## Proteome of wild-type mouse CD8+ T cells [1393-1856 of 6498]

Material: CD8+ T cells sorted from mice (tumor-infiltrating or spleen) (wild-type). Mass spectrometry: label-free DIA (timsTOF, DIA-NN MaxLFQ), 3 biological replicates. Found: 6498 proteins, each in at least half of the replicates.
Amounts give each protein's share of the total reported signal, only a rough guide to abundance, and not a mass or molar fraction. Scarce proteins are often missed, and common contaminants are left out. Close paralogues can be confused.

rank,gene,description,amount (%)
1393,Ppp6c,Serine/threonine-protein phosphatase 6 catalytic subunit,0.014
1394,Hadh,"Hydroxyacyl-coenzyme A dehydrogenase, mitochondrial",0.014
1395,Tram1,Translocating chain-associated membrane protein 1,0.014
1396,Lap3,Cytosol aminopeptidase,0.014
1397,Nars1,"Asparagine--tRNA ligase, cytoplasmic",0.014
1398,Cyth4,Cytohesin-4,0.014
1399,Polr2c,DNA-directed RNA polymerase II subunit RPB3,0.014
1400,Ehd1,EH domain-containing protein 1,0.014
1401,Cox6b1,Cytochrome c oxidase subunit 6B1,0.014
1402,Nt5c3b,7-methylguanosine phosphate-specific 5'-nucleotidase,0.014
1403,Slfn5,Schlafen family member 5,0.014
1404,Stk17b,Serine/threonine-protein kinase 17B,0.014
1405,Mark2,Serine/threonine-protein kinase MARK2,0.014
1406,Safb,Scaffold attachment factor B1,0.014
1407,Thop1,Thimet oligopeptidase,0.014
1408,Pdcl3,Phosducin-like protein 3,0.014
1409,Zc3h18,Zinc finger CCCH domain-containing protein 18,0.014
1410,Eml4,Echinoderm microtubule-associated protein-like 4,0.014
1411,Ufd1,Ubiquitin recognition factor in ER-associated degradation protein 1,0.014
1412,Pogz,Pogo transposable element with ZNF domain,0.014
1413,Eed,Polycomb protein EED,0.014
1414,Rbm10,RNA-binding protein 10,0.014
1415,Npepps,Puromycin-sensitive aminopeptidase,0.014
1416,Atp6v1e1,V-type proton ATPase subunit E 1,0.014
1417,Lsm14a,Protein LSM14 homolog A,0.014
1418,Adpgk,ADP-dependent glucokinase,0.014
1419,Pfkl,"ATP-dependent 6-phosphofructokinase, liver type",0.014
1420,Pop1,"Processing of 1, ribonuclease P/MRP family, (S. cerevisiae)",0.014
1421,Stk38,Serine/threonine-protein kinase 38,0.014
1422,Pycr2,Pyrroline-5-carboxylate reductase 2,0.014
1423,Nae1,NEDD8-activating enzyme E1 regulatory subunit,0.014
1424,Glb1,Beta-galactosidase,0.014
1425,Inpp5d,"Phosphatidylinositol 3,4,5-trisphosphate 5-phosphatase 1",0.014
1426,Def6,Differentially expressed in FDCP 6,0.014
1427,Prkd2,Serine/threonine-protein kinase D2,0.014
1428,Srp68,Signal recognition particle subunit SRP68,0.014
1429,Prep,Prolyl endopeptidase,0.014
1430,Eefsec,Selenocysteine-specific elongation factor,0.014
1431,Foxp1,Forkhead box protein P1,0.014
1432,Xrcc6,X-ray repair cross-complementing protein 6,0.014
1433,Mtnd4,NADH-ubiquinone oxidoreductase chain 4,0.014
1434,Selenof,Selenoprotein F,0.014
1435,Rpf2,Ribosome production factor 2 homolog,0.014
1436,Clint1,Clathrin interactor 1,0.014
1437,Calu,Calumenin,0.014
1438,Hdgfl2,Hepatoma-derived growth factor-related protein 2,0.014
1439,Dnm1l,Dynamin-1-like protein,0.014
1440,Ogt,UDP-N-acetylglucosamine--peptide N-acetylglucosaminyltransferase 110 kDa subunit,0.014
1441,Nxf1,Nuclear RNA export factor 1,0.014
1442,Rrp9,U3 small nucleolar RNA-interacting protein 2,0.014
1443,Cenpv,Centromere protein V,0.014
1444,Rab5a,Ras-related protein Rab-5A,0.014
1445,Ubap2l,Ubiquitin-associated protein 2-like,0.014
1446,Nup133,Nuclear pore complex protein Nup133,0.013
1447,Pde2a,"cGMP-dependent 3',5'-cyclic phosphodiesterase",0.013
1448,Ube2v2,Ubiquitin-conjugating enzyme E2 variant 2,0.013
1449,Nt5c2,Cytosolic purine 5'-nucleotidase,0.013
1450,Tial1,Nucleolysin TIAR,0.013
1451,Ldah,Lipid droplet-associated hydrolase,0.013
1452,Ap2a2,AP-2 complex subunit alpha-2,0.013
1453,Manba,Beta-mannosidase,0.013
1454,Stat4,Signal transducer and activator of transcription 4,0.013
1455,Exoc1,Exocyst complex component 1,0.013
1456,Ctbp1,C-terminal-binding protein 1,0.013
1457,Cd27,CD27 antigen,0.013
1458,Celf1,CUGBP Elav-like family member 1,0.013
1459,Ddx23,Probable ATP-dependent RNA helicase DDX23,0.013
1460,Nploc4,Nuclear protein localization protein 4 homolog,0.013
1461,Ints7,Integrator complex subunit 7,0.013
1462,Xrcc5,X-ray repair cross-complementing protein 5,0.013
1463,Tubal3,Tubulin alpha chain-like 3,0.013
1464,Rbm7,RNA-binding protein 7,0.013
1465,Rngtt,mRNA-capping enzyme,0.013
1466,Arfgap1,ADP-ribosylation factor GTPase-activating protein 1,0.013
1467,H1-0,Histone H1.0,0.013
1468,Fyn,Tyrosine-protein kinase Fyn,0.013
1469,Rtn4,Reticulon-4,0.013
1470,Fkbp5,Peptidyl-prolyl cis-trans isomerase FKBP5,0.013
1471,Ifi203,Interferon-activable protein 203,0.013
1472,Gtpbp4,GTP-binding protein 4,0.013
1473,Zc3h12a,Endoribonuclease ZC3H12A,0.013
1474,Hmgb3,High mobility group protein B3,0.013
1475,Cd3d,T-cell surface glycoprotein CD3 delta chain,0.013
1476,Ggh,Gamma-glutamyl hydrolase,0.013
1477,Xrcc1,DNA repair protein XRCC1,0.013
1478,Ppp6r1,Serine/threonine-protein phosphatase 6 regulatory subunit 1,0.013
1479,Kgd4,Alpha-ketoglutarate dehydrogenase component 4,0.013
1480,Dhrs4,Dehydrogenase/reductase SDR family member 4,0.013
1481,Flnb,Filamin-B,0.013
1482,Rab24,Ras-related protein Rab-24,0.013
1483,Tmco1,Calcium load-activated calcium channel,0.013
1484,H2bc26/H2bu2,Histone H2B type 3-B,0.013
1485,Kras,GTPase KRas,0.013
1486,Q9CRC3,UPF0235 protein C15orf40 homolog,0.013
1487,Mfap1a/Mfap1b,Microfibrillar-associated protein 1A,0.013
1488,Safb2,Scaffold attachment factor B2,0.013
1489,Mpc2,Mitochondrial pyruvate carrier 2,0.013
1490,Dhfr,Dihydrofolate reductase,0.013
1491,Nfyb,Nuclear transcription factor Y subunit beta,0.013
1492,Ikbkb,Inhibitor of nuclear factor kappa-B kinase subunit beta,0.013
1493,Mfsd5,Molybdate-anion transporter,0.013
1494,Wdr12,Ribosome biogenesis protein WDR12,0.013
1495,Rnf213,E3 ubiquitin-protein ligase RNF213,0.013
1496,Psmd9,26S proteasome non-ATPase regulatory subunit 9,0.013
1497,Smndc1,Survival of motor neuron-related-splicing factor 30,0.013
1498,Mavs,Mitochondrial antiviral-signaling protein,0.013
1499,Trip12,E3 ubiquitin-protein ligase TRIP12,0.013
1500,Sacm1l,Phosphatidylinositol-3-phosphatase SAC1,0.013
1501,Nol6,Nucleolar protein 6,0.013
1502,Gpd2,"Glycerol-3-phosphate dehydrogenase, mitochondrial",0.013
1503,Hexa,Beta-hexosaminidase subunit alpha,0.013
1504,Tprkb,EKC/KEOPS complex subunit Tprkb,0.013
1505,Parn,Poly(A)-specific ribonuclease PARN,0.013
1506,Psmb7,Proteasome subunit beta type-7,0.013
1507,Gmppb,Mannose-1-phosphate guanylyltransferase catalytic subunit beta,0.013
1508,Wdr36,WD repeat domain 36,0.013
1509,Nup62,Nuclear pore glycoprotein p62,0.013
1510,Atad2b,"ATPase family, AAA domain containing 2B",0.013
1511,Cdk5rap3,CDK5 regulatory subunit-associated protein 3,0.013
1512,Rps11,Small ribosomal subunit protein uS17,0.013
1513,Acot13,Acyl-coenzyme A thioesterase 13,0.013
1514,Cyth1,Cytohesin-1,0.013
1515,Erh,Enhancer of rudimentary homolog,0.013
1516,Hsd17b4,Peroxisomal multifunctional enzyme type 2,0.013
1517,Gatad2a,Transcriptional repressor p66 alpha,0.013
1518,Polr2b,DNA-directed RNA polymerase II subunit RPB2,0.013
1519,Eif4a2,Eukaryotic initiation factor 4A-II,0.013
1520,Snx12,Sorting nexin-12,0.013
1521,Pacs1,Phosphofurin acidic cluster sorting protein 1,0.013
1522,Tomm70,Mitochondrial import receptor subunit TOM70,0.013
1523,Vapb,Vesicle-associated membrane protein-associated protein B,0.013
1524,Ppm1h,Protein phosphatase 1H,0.013
1525,Nup50,Nuclear pore complex protein Nup50,0.013
1526,Heatr1,HEAT repeat-containing protein 1,0.012
1527,Srpk1,SRSF protein kinase 1,0.012
1528,Ppcs,Phosphopantothenate--cysteine ligase,0.012
1529,Fau,Ubiquitin-like FUBI-ribosomal protein eS30 fusion protein,0.012
1530,Rmdn3,Regulator of microtubule dynamics protein 3,0.012
1531,Gorasp2,Golgi reassembly-stacking protein 2,0.012
1532,Apobr,Apolipoprotein B receptor,0.012
1533,B2m,Beta-2-microglobulin,0.012
1534,Nup85,Nuclear pore complex protein Nup85,0.012
1535,Aldh3a2,Aldehyde dehydrogenase family 3 member A2,0.012
1536,Nampt,Nicotinamide phosphoribosyltransferase,0.012
1537,Naa15,"N-alpha-acetyltransferase 15, NatA auxiliary subunit",0.012
1538,Nudt3,Diphosphoinositol polyphosphate phosphohydrolase 1,0.012
1539,Arhgef2,Rho guanine nucleotide exchange factor 2,0.012
1540,Stat3,Signal transducer and activator of transcription 3,0.012
1541,Znf654,Zinc finger protein 654,0.012
1542,RtcA,RNA 3'-terminal phosphate cyclase,0.012
1543,Cbl,E3 ubiquitin-protein ligase CBL,0.012
1544,Naga,Alpha-N-acetylgalactosaminidase,0.012
1545,Atp6v1b2,"V-type proton ATPase subunit B, brain isoform",0.012
1546,Ebp,"3-beta-hydroxysteroid-Delta(8),Delta(7)-isomerase",0.012
1547,Nup98,Nuclear pore complex protein Nup98-Nup96,0.012
1548,Ddi2,Protein DDI1 homolog 2,0.012
1549,Ass1,Argininosuccinate synthase,0.012
1550,Ada,Adenosine deaminase,0.012
1551,Hdac2,Histone deacetylase 2,0.012
1552,Prkaca,cAMP-dependent protein kinase catalytic subunit alpha,0.012
1553,Ube2h,Ubiquitin-conjugating enzyme E2 H,0.012
1554,Ppp1r12a,Protein phosphatase 1 regulatory subunit 12A,0.012
1555,Ubqln1,Ubiquilin-1,0.012
1556,Atad1,Outer mitochondrial transmembrane helix translocase,0.012
1557,Trmt112,Multifunctional methyltransferase subunit TRM112-like protein,0.012
1558,Msra,Mitochondrial peptide methionine sulfoxide reductase,0.012
1559,Preb,Guanine nucleotide-exchange factor SEC12,0.012
1560,Ccm2,Cerebral cavernous malformations protein 2 homolog,0.012
1561,Nup35,Nucleoporin NUP35,0.012
1562,Atp2a2,Sarcoplasmic/endoplasmic reticulum calcium ATPase 2,0.012
1563,Rnpep,Aminopeptidase B,0.012
1564,Plin3,Perilipin-3,0.012
1565,Ociad1,OCIA domain-containing protein 1,0.012
1566,Ap2a1,AP-2 complex subunit alpha-1,0.012
1567,Selenbp1,Methanethiol oxidase,0.012
1568,Pcyox1,Prenylcysteine oxidase 1,0.012
1569,Bacc1,BPTF-associated chromatin complex component 1,0.012
1570,Mdp1,Magnesium-dependent phosphatase 1,0.012
1571,Epb41,Protein 4.1,0.012
1572,Xab2,Pre-mRNA-splicing factor SYF1,0.012
1573,Tmed2,Transmembrane emp24 domain-containing protein 2,0.012
1574,Emc8,ER membrane protein complex subunit 8,0.012
1575,Ccdc124,Coiled-coil domain-containing protein 124,0.012
1576,Hsdl1,Inactive hydroxysteroid dehydrogenase-like protein 1,0.012
1577,Lyar,Cell growth-regulating nucleolar protein,0.012
1578,Selenot,Thioredoxin reductase-like selenoprotein T,0.012
1579,Dhcr7,7-dehydrocholesterol reductase,0.012
1580,Cwc15,Spliceosome-associated protein CWC15 homolog,0.012
1581,Cd44,CD44 antigen,0.012
1582,Rftn1,Raftlin,0.012
1583,Mrpl9,Large ribosomal subunit protein bL9m,0.012
1584,Ilk,Scaffold protein ILK,0.012
1585,Naxe,NAD(P)H-hydrate epimerase,0.012
1586,Lonp1,"Lon protease homolog, mitochondrial",0.012
1587,Nop16,Nucleolar protein 16,0.012
1588,Map1s,Microtubule-associated protein 1S,0.012
1589,Oas3,2'-5'-oligoadenylate synthase 3,0.012
1590,Aldh4a1,"Delta-1-pyrroline-5-carboxylate dehydrogenase, mitochondrial",0.012
1591,Vps26b,Vacuolar protein sorting-associated protein 26B,0.012
1592,Gtf2f2,General transcription factor IIF subunit 2,0.012
1593,Cdkn2aip,CDKN2A-interacting protein,0.012
1594,Tmc6,Transmembrane channel-like protein 6,0.012
1595,Naa25,"N-alpha-acetyltransferase 25, NatB auxiliary subunit",0.012
1596,Cox5a,"Cytochrome c oxidase subunit 5A, mitochondrial",0.012
1597,Pwp2,Periodic tryptophan protein 2 homolog,0.012
1598,Nipsnap3b,Protein NipSnap homolog 3B,0.012
1599,Imp3,U3 small nucleolar ribonucleoprotein protein IMP3,0.012
1600,Naa10,N-alpha-acetyltransferase 10,0.012
1601,Hmga1,High mobility group protein HMG-I/HMG-Y,0.012
1602,Pgp,Glycerol-3-phosphate phosphatase,0.012
1603,Gtf2b,Transcription initiation factor IIB,0.012
1604,Irf2bpl,Probable E3 ubiquitin-protein ligase IRF2BPL,0.012
1605,Svil,Supervillin,0.012
1606,Ngp,Neutrophilic granule protein,0.012
1607,Pabpc4,Polyadenylate-binding protein,0.012
1608,Ik,Protein Red,0.012
1609,Rab5b,Ras-related protein Rab-5B,0.012
1610,Ddx56,Probable ATP-dependent RNA helicase DDX56,0.012
1611,Eif1/Eif1b,Eukaryotic translation initiation factor 1,0.012
1612,Zbtb8os,Protein archease,0.012
1613,Sumo3,Small ubiquitin-related modifier 3,0.012
1614,Actr1b,Beta-centractin,0.012
1615,Pum3,Pumilio homolog 3,0.012
1616,Nifk,MKI67 FHA domain-interacting nucleolar phosphoprotein,0.012
1617,Ppil2,RING-type E3 ubiquitin-protein ligase PPIL2,0.012
1618,Itpr3,"Inositol 1,4,5-trisphosphate-gated calcium channel ITPR3",0.012
1619,Edc4,Enhancer of mRNA-decapping protein 4,0.012
1620,Rab35,Ras-related protein Rab-35,0.011
1621,Osgep,tRNA N6-adenosine threonylcarbamoyltransferase,0.011
1622,Exosc3,Exosome complex component RRP40,0.011
1623,Pik3ap1,Phosphoinositide 3-kinase adapter protein 1,0.011
1624,Ms4a4b,Chandra protein,0.011
1625,Clasrp,CLK4-associating serine/arginine rich protein,0.011
1626,Dync1li1,Cytoplasmic dynein 1 light intermediate chain 1,0.011
1627,Vps13a,Intermembrane lipid transfer protein VPS13A,0.011
1628,Micos13,MICOS complex subunit MIC13,0.011
1629,Tars1,"Threonine--tRNA ligase 1, cytoplasmic",0.011
1630,Bcat2,"Branched-chain-amino-acid aminotransferase, mitochondrial",0.011
1631,Arhgap15,Rho GTPase-activating protein 15,0.011
1632,Srp14,Signal recognition particle 14 kDa protein,0.011
1633,Mars1,"Methionine--tRNA ligase, cytoplasmic",0.011
1634,Jak1,Tyrosine-protein kinase JAK1,0.011
1635,Pccb,"Propionyl-CoA carboxylase beta chain, mitochondrial",0.011
1636,Atad3a,ATPase family AAA domain-containing protein 3A,0.011
1637,Akap8,A-kinase anchor protein 8,0.011
1638,Plpbp,Pyridoxal phosphate homeostasis protein,0.011
1639,Dennd2d,DENN domain-containing protein 2D,0.011
1640,Ddx27,Probable ATP-dependent RNA helicase DDX27,0.011
1641,Cops5,COP9 signalosome complex subunit 5,0.011
1642,Ttn,Titin,0.011
1643,Serpinb9,Leukocyte elastase inhibitor,0.011
1644,Tbl2,Transducin beta-like protein 2,0.011
1645,Cd8a,T-cell surface glycoprotein CD8 alpha chain,0.011
1646,Gimap1,GTPase IMAP family member 1,0.011
1647,Gsdmd,Gasdermin-D,0.011
1648,Nup43,Nucleoporin Nup43,0.011
1649,Akr7a2,Aflatoxin B1 aldehyde reductase member 2,0.011
1650,Cdk9,Cyclin-dependent kinase 9,0.011
1651,Cd3g,T-cell surface glycoprotein CD3 gamma chain,0.011
1652,Pgam5,"Serine/threonine-protein phosphatase PGAM5, mitochondrial",0.011
1653,Tbl3,Transducin beta-like protein 3,0.011
1654,Adgre5,Adhesion G protein-coupled receptor E5,0.011
1655,Sar1b,Small COPII coat GTPase SAR1B,0.011
1656,Ddx42,ATP-dependent RNA helicase DDX42,0.011
1657,Abi1,Abl interactor 1,0.011
1658,Lactb,"Serine beta-lactamase-like protein LACTB, mitochondrial",0.011
1659,Rab18,Ras-related protein Rab-18,0.011
1660,Iws1,Protein IWS1 homolog,0.011
1661,Ctsz,Cathepsin Z,0.011
1662,Bud31,Protein BUD31 homolog,0.011
1663,Adprh,ADP-ribosylhydrolase ARH1,0.011
1664,Fkbp8,Peptidyl-prolyl cis-trans isomerase FKBP8,0.011
1665,Pgrmc2,Membrane-associated progesterone receptor component 2,0.011
1666,Gimap8,GTPase IMAP family member 8,0.011
1667,Eif2a,Eukaryotic translation initiation factor 2A,0.011
1668,Surf4,Surfeit locus protein 4,0.011
1669,Acss1,"Acetyl-coenzyme A synthetase 2-like, mitochondrial",0.011
1670,Otulinl,Inactive ubiquitin thioesterase OTULINL,0.011
1671,Ifi35,Interferon-induced 35 kDa protein homolog,0.011
1672,Mta3,Metastasis-associated protein MTA3,0.011
1673,Wdr46,WD repeat-containing protein 46,0.011
1674,Bri3bp,BRI3-binding protein,0.011
1675,Rbm22,Pre-mRNA-splicing factor RBM22,0.011
1676,Rbbp4,Histone-binding protein RBBP4,0.011
1677,Ppp3ca,Protein phosphatase 3 catalytic subunit alpha,0.011
1678,Sgpl1,Sphingosine-1-phosphate lyase 1,0.011
1679,Ctsl,Procathepsin L,0.011
1680,Qtrt1,Queuine tRNA-ribosyltransferase catalytic subunit 1,0.011
1681,Arhgef18,Rho guanine nucleotide exchange factor 18,0.011
1682,Exosc4,Exosome complex component RRP41,0.011
1683,Bpnt1,"3'(2'),5'-bisphosphate nucleotidase 1",0.011
1684,Rfk,Riboflavin kinase,0.011
1685,Gbp6,Guanylate-binding protein 6,0.011
1686,Acp5,Tartrate-resistant acid phosphatase type 5,0.011
1687,Nceh1,Neutral cholesterol ester hydrolase 1,0.011
1688,Stat6,Signal transducer and transcription activator 6,0.011
1689,Rnf114,E3 ubiquitin-protein ligase RNF114,0.011
1690,Mob3a,MOB kinase activator 3A,0.011
1691,Ccdc88b,Coiled-coil domain-containing protein 88B,0.011
1692,Irgm1,Immunity-related GTPase family M protein 1,0.011
1693,Stt3a,Dolichyl-diphosphooligosaccharide--protein glycosyltransferase subunit STT3A,0.011
1694,Atp6v1g1,V-type proton ATPase subunit G 1,0.011
1695,Xpnpep1,Xaa-Pro aminopeptidase 1,0.011
1696,Cops4,COP9 signalosome complex subunit 4,0.011
1697,Ppp1r10,Serine/threonine-protein phosphatase 1 regulatory subunit 10,0.011
1698,Cd5,T-cell surface glycoprotein CD5,0.011
1699,Zranb2,Zinc finger Ran-binding domain-containing protein 2,0.011
1700,Clpp,"ATP-dependent Clp protease proteolytic subunit, mitochondrial",0.011
1701,Isg15,Ubiquitin-like protein ISG15,0.011
1702,Nfyc,Nuclear transcription factor Y subunit gamma,0.011
1703,Dguok,"Deoxyguanosine kinase, mitochondrial",0.011
1704,Cmpk2,"UMP-CMP kinase 2, mitochondrial",0.011
1705,Hddc2,5'-deoxynucleotidase HDDC2,0.011
1706,Dnaja3,"DnaJ homolog subfamily A member 3, mitochondrial",0.011
1707,Eif5b,Eukaryotic translation initiation factor 5B,0.011
1708,Exosc7,Exosome complex exonuclease RRP42,0.011
1709,Sec13,Protein SEC13 homolog,0.011
1710,Nat10,RNA cytidine acetyltransferase,0.011
1711,Yars1,"Tyrosine--tRNA ligase, cytoplasmic",0.011
1712,Usp9x,Ubiquitin carboxyl-terminal hydrolase 9X,0.011
1713,Lpcat3,Lysophospholipid acyltransferase 5,0.011
1714,Sec62,Translocation protein SEC62,0.011
1715,Pes1,Pescadillo homolog,0.011
1716,Mbnl1,Muscleblind-like protein 1,0.011
1717,Arfip1,Arfaptin-1,0.011
1718,Mta1,Metastasis-associated protein MTA1,0.011
1719,Sipa1,Signal-induced proliferation-associated protein 1,0.011
1720,Pitrm1,"Presequence protease, mitochondrial",0.011
1721,Trac,T-cell receptor alpha chain constant,0.011
1722,Ttc38,Tetratricopeptide repeat protein 38,0.011
1723,Bysl,Bystin,0.011
1724,Stt3b,Dolichyl-diphosphooligosaccharide--protein glycosyltransferase subunit STT3B,0.01
1725,Pus7,Pseudouridylate synthase 7 homolog,0.01
1726,Tigar,"Fructose-2,6-bisphosphatase TIGAR",0.01
1727,Vta1,Vacuolar protein sorting-associated protein VTA1 homolog,0.01
1728,Cfdp1,Craniofacial development protein 1,0.01
1729,Paf1,RNA polymerase II-associated factor 1 homolog,0.01
1730,Cpsf3,Cleavage and polyadenylation specificity factor subunit 3,0.01
1731,Tmx4,Thioredoxin-related transmembrane protein 4,0.01
1732,Ncbp3,Nuclear cap-binding protein subunit 3,0.01
1733,Lzic,Protein LZIC,0.01
1734,Wdr3,WD repeat-containing protein 3,0.01
1735,Nudt16l1,Tudor-interacting repair regulator protein,0.01
1736,Cope,Coatomer subunit epsilon,0.01
1737,Hmgcl,"Hydroxymethylglutaryl-CoA lyase, mitochondrial",0.01
1738,Dhx36,ATP-dependent DNA/RNA helicase DHX36,0.01
1739,Snx5,Sorting nexin-5,0.01
1740,Vps25,Vacuolar protein-sorting-associated protein 25,0.01
1741,Gimap3,GTPase IMAP family member 3,0.01
1742,Dsp,Desmoplakin,0.01
1743,Tecr,Very-long-chain enoyl-CoA reductase,0.01
1744,Ssu72,RNA polymerase II subunit A C-terminal domain phosphatase SSU72,0.01
1745,Prkaa1,5'-AMP-activated protein kinase catalytic subunit alpha-1,0.01
1746,Prrc2c,Protein PRRC2C,0.01
1747,Lin9,Protein lin-9 homolog,0.01
1748,Ndufc2,NADH dehydrogenase [ubiquinone] 1 subunit C2,0.01
1749,Atg3,Ubiquitin-like-conjugating enzyme ATG3,0.01
1750,Trmt5,tRNA (guanine(37)-N(1))-methyltransferase,0.01
1751,Pik3c2a,Phosphatidylinositol 4-phosphate 3-kinase C2 domain-containing subunit alpha,0.01
1752,Trim14,Tripartite motif-containing protein 14,0.01
1753,Akr1c13,Aldo-keto reductase family 1 member C13,0.01
1754,Art2b,T-cell ecto-ADP-ribosyltransferase 2,0.01
1755,Dnmt1,DNA (cytosine-5)-methyltransferase 1,0.01
1756,Rasa3,Ras GTPase-activating protein 3,0.01
1757,Pank4,4'-phosphopantetheine phosphatase,0.01
1758,Nit1,Deaminated glutathione amidase,0.01
1759,Brd3,Bromodomain-containing protein 3,0.01
1760,Gsto1,Glutathione S-transferase omega-1,0.01
1761,Cnot3,CCR4-NOT transcription complex subunit 3,0.01
1762,Gyg1,Glycogenin-1,0.01
1763,Ikbkg,NF-kappa-B essential modulator,0.01
1764,Galnt6,Polypeptide N-acetylgalactosaminyltransferase 6,0.01
1765,Rbm6,RNA binding motif protein 6,0.01
1766,Map3k5,Mitogen-activated protein kinase kinase kinase 5,0.01
1767,9930111J21Rik1,RIKEN cDNA 9930111J21 gene 1,0.01
1768,Ptgr2,Prostaglandin reductase 2,0.01
1769,Lmna,Prelamin-A/C,0.01
1770,Umps,Uridine 5'-monophosphate synthase,0.01
1771,Map2k2,Dual specificity mitogen-activated protein kinase kinase 2,0.01
1772,Pus1,Pseudouridylate synthase 1 homolog,0.01
1773,Sar1a,Small COPII coat GTPase SAR1A,0.01
1774,Oat,"Ornithine aminotransferase, mitochondrial",0.01
1775,Qrich1,Transcriptional regulator QRICH1,0.01
1776,Trmt6,tRNA (adenine(58)-N(1))-methyltransferase non-catalytic subunit TRM6,0.01
1777,Banf1,Barrier-to-autointegration factor,0.01
1778,Iqgap2,Ras GTPase-activating-like protein IQGAP2,0.01
1779,Bcl11b,B-cell lymphoma/leukemia 11B,0.01
1780,Gusb,Beta-glucuronidase,0.01
1781,Rela,Transcription factor p65,0.01
1782,Dpf2,Zinc finger protein ubi-d4,0.01
1783,Cdk11b,Cyclin-dependent kinase 11B,0.01
1784,Pdxp,Chronophin,0.01
1785,Unc13d,Protein unc-13 homolog D,0.01
1786,Srp72,Signal recognition particle subunit SRP72,0.01
1787,Ppp5c,Serine/threonine-protein phosphatase 5,0.01
1788,Htatsf1,17S U2 SnRNP complex component HTATSF1,0.0099
1789,Znf512,Zinc finger protein 512,0.0099
1790,Cd48,CD48 antigen,0.0099
1791,Cwf19l1,CWF19-like protein 1,0.0099
1792,Cmah,Cytidine monophosphate-N-acetylneuraminic acid hydroxylase,0.0099
1793,Ctdp1,RNA polymerase II subunit A C-terminal domain phosphatase,0.0099
1794,Gnl3,Guanine nucleotide-binding protein-like 3,0.0099
1795,Rcsd1,CapZ-interacting protein,0.0099
1796,Rtn3,Reticulon-3,0.0099
1797,Lars1,"Leucine--tRNA ligase, cytoplasmic",0.0099
1798,Eps15l1,Epidermal growth factor receptor substrate 15-like 1,0.0099
1799,Lipa,Lysosomal acid lipase/cholesteryl ester hydrolase,0.0099
1800,Tmed7,Transmembrane emp24 domain-containing protein 7,0.0099
1801,Tox4,TOX high mobility group box family member 4,0.0098
1802,Drg2,Developmentally-regulated GTP-binding protein 2,0.0098
1803,Pcif1,mRNA (2'-O-methyladenosine-N(6)-)-methyltransferase,0.0098
1804,Map7d1,MAP7 domain-containing protein 1,0.0098
1805,Dnajc13,DnaJ heat shock protein family (Hsp40) member C13,0.0098
1806,Ccdc47,PAT complex subunit CCDC47,0.0098
1807,Rfc5,Replication factor C subunit 5,0.0098
1808,Rragc,Ras-related GTP-binding protein C,0.0098
1809,Bccip,BRCA2 and CDKN1A-interacting protein,0.0098
1810,Txnl4a,Thioredoxin-like protein 4A,0.0098
1811,Kpna4,Importin subunit alpha-3,0.0098
1812,Asl,Argininosuccinate lyase,0.0097
1813,Prpf3,U4/U6 small nuclear ribonucleoprotein Prp3,0.0097
1814,Drg1,Developmentally-regulated GTP-binding protein 1,0.0097
1815,Rbbp5,Retinoblastoma-binding protein 5,0.0097
1816,Ilkap,Integrin-linked kinase-associated serine/threonine phosphatase 2C,0.0097
1817,Cmtr1,Cap-specific mRNA (nucleoside-2'-O-)-methyltransferase 1,0.0097
1818,Timm44,Mitochondrial import inner membrane translocase subunit TIM44,0.0097
1819,Stap1,Signal-transducing adaptor protein 1,0.0097
1820,Erbin,Erbin,0.0097
1821,Gcn1,Stalled ribosome sensor GCN1,0.0097
1822,Tecpr1,Tectonin beta-propeller repeat-containing protein 1,0.0097
1823,Ptrh2,"Peptidyl-tRNA hydrolase 2, mitochondrial",0.0097
1824,Ndufb11,"NADH dehydrogenase [ubiquinone] 1 beta subcomplex subunit 11, mitochondrial",0.0097
1825,Bcl7b,B-cell CLL/lymphoma 7 protein family member B,0.0097
1826,Acp1,Low molecular weight phosphotyrosine protein phosphatase,0.0097
1827,Cyb5a,Cytochrome b5,0.0097
1828,Pag1,Phosphoprotein associated with glycosphingolipid-enriched microdomains 1,0.0096
1829,Cdc40,Pre-mRNA-processing factor 17,0.0096
1830,Polr2g,DNA-directed RNA polymerase II subunit RPB7,0.0096
1831,Bcap29,B-cell receptor-associated protein 29,0.0096
1832,Ncoa5,Nuclear receptor coactivator 5,0.0096
1833,Cstb,Cystatin-B,0.0096
1834,Vps36,Vacuolar protein-sorting-associated protein 36,0.0096
1835,Cul5,Cullin-5,0.0096
1836,Galns,N-acetylgalactosamine-6-sulfatase,0.0096
1837,Uba7,Ubiquitin-like modifier-activating enzyme 7,0.0096
1838,Vamp8,Vesicle-associated membrane protein 8,0.0096
1839,Cul3,Cullin-3,0.0096
1840,Ist1,IST1 homolog,0.0096
1841,Tnrc6b,Trinucleotide repeat-containing gene 6B protein,0.0095
1842,Arid4b,AT-rich interactive domain-containing protein 4B,0.0095
1843,Arhgef6,Rho guanine nucleotide exchange factor 6,0.0095
1844,Capn2,Calpain-2 catalytic subunit,0.0095
1845,Rpp30,Ribonuclease P protein subunit p30,0.0095
1846,Ripk3,Receptor-interacting serine/threonine-protein kinase 3,0.0095
1847,Rbm12,RNA-binding protein 12,0.0095
1848,Timm17b,Mitochondrial import inner membrane translocase subunit Tim17-B,0.0095
1849,Alg5,Dolichyl-phosphate beta-glucosyltransferase,0.0095
1850,Pcid2,PCI domain-containing protein 2,0.0095
1851,Gak,Cyclin-G-associated kinase,0.0095
1852,Cwc22,Pre-mRNA-splicing factor CWC22 homolog,0.0095
1853,Nxt1,NTF2-related export protein 1,0.0095
1854,Jagn1,Protein jagunal homolog 1,0.0095
1855,Pstpip1,Proline-serine-threonine phosphatase-interacting protein 1,0.0095
1856,Dbt,"Lipoamide acyltransferase component of branched-chain alpha-keto acid dehydrogenase complex, mitochondrial",0.0095